## SNX10 Sorting nexin-10, Homo sapiens [Q9Y5X0]

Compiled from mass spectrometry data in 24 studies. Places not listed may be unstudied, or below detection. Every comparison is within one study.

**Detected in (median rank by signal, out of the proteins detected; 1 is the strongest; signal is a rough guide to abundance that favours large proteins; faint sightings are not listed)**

T-REx-293 cells  no. 3100 of 8900 (1 study)
monocyte-derived macrophages  no. 2600 of 5800 (3 studies, 2500 to 4100)
microglia  no. 3300 of 7200 (1 study)
Jurkat cells  no. 4800 of 7500 (1 study)
1321N1 cells  no. 5800 of 11000 (1 study)
SW480 cells  no. 5400 of 8500 (1 study)
MCF-7 cells  no. 5100 of 7400 (1 study)
SK-MEL-28 cells  no. 7200 of 11000 (1 study)

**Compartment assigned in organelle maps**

cytosol  NCI-H727 cells

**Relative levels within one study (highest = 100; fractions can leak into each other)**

MCF7 cells 100, T47D cells 80, BT-20 cells 75, SUM149PT cells 66, down to CAL-51 cells 32
TALL-104 cells 100, KOPN-8 cells 78, MOLT-16 cells 75, COG-LL-356h cells 74, down to COG-LL-394h cells 10

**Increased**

gefitinib-resistant HCC827/GR vs parental HCC827, in human HCC827 lung adenocarcinoma cells: quantified only in GR resistant (n=3)
LPS (6 h) vs unstimulated, in human iPSC-derived macrophages (KOLF2 line) differentiated in culture: 3.6-fold (n=3)
LPS (24 h) vs unstimulated, in human iPSC-derived macrophages (KOLF2 line) differentiated in culture: 6-fold (n=3)
M1 polarization (LPS + IFN-gamma) vs M2 polarization (IL-4 + IL-13), in in vitro polarized macrophages derived from blood monocytes of healthy donors: 5.4-fold (n=3)
2% DMSO vs N2B27 medium without DMSO, in human naive pluripotent stem cells differentiated in 2D culture toward trophectoderm: 1.7-fold

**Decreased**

doxycycline-induced AFG3L2 E408Q vs uninduced (DMSO), in human HEK cells with inducible His-tagged AFG3L2: 1.5-fold (n=5)
acetaminophen plus interleukin-6 vs interleukin-6 alone, in human HepG2 hepatoma cells: 2.1-fold (n=3)
diclofenac plus interleukin-6 vs interleukin-6 alone, in human HepG2 hepatoma cells: 2.9-fold (n=3)
diclofenac vs DMSO vehicle, in human HepG2 hepatoma cells: 2.8-fold (n=3)
day 2 vs day 0 of neuronal differentiation, in H9 human embryonic stem cells differentiating into induced neurons by NGN2 induction: 1.6-fold (n=2)
day 4 vs day 0 of neuronal differentiation, in H9 human embryonic stem cells differentiating into induced neurons by NGN2 induction: 2.2-fold (n=2)
day 6 vs day 0 of neuronal differentiation, in H9 human embryonic stem cells differentiating into induced neurons by NGN2 induction: 2.4-fold (n=2)
day 8 vs day 0 of neuronal differentiation, in H9 human embryonic stem cells differentiating into induced neurons by NGN2 induction: 1.7-fold (n=2); this study has 2 more such comparisons
day 3 of neuronal differentiation vs undifferentiated iPSCs, in human KOLF2.1J iPSCs differentiated into neurons in culture: quantified only in day 0 (n=5)
H1N1 (MOI 5, 48 h) vs mock infection, in human iPSC-derived (KOLF2.1J) neurons differentiated for 21 days: 2.9-fold (n=3)
metformin vs no metformin, both with IFN-gamma, in human monocyte-derived macrophages: 1.6-fold (n=8)
compound T (48 h) vs DMSO, in human NCI-H660 cells: quantified only in H660 DMSO (n=3)
DOT1L inhibitor vs DMSO, in human OCI-Ly8 diffuse large B cell lymphoma cells: 1.6-fold (n=4)
DOT1L inhibitor plus EZH2 inhibitor vs DMSO, in human OCI-Ly8 diffuse large B cell lymphoma cells: 1.6-fold (n=4)
early-onset Alzheimer's disease vs age-matched cognitively unimpaired younger controls, in post-mortem middle temporal lobe grey matter from human donors: 1.7-fold (n=11)

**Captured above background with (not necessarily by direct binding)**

SNX10-EGFP pull-down vs EGFP alone, in SNX10-EGFP pull-downs from human U2OS cells stably expressing SNX10-EGFP vs EGFP pull-downs from human U2OS cells stably expressing EGFP: quantified only in SNX10 WT (n=3)